Title: Rattus norvegicus Arhgef33 – Rho guanine nucleotide exchange factor 33 [A0A8I5ZT03]

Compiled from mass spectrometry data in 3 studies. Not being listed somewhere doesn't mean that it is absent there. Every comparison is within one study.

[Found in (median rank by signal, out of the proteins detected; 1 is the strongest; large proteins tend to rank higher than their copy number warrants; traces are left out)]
- cerebellum molecular layer: rank 680 of 5100 (1 study)
- brain: rank 1500 of 6100 (2 studies, 1400 to 1500)
- cerebellar white matter: rank 1600 of 4900 (1 study)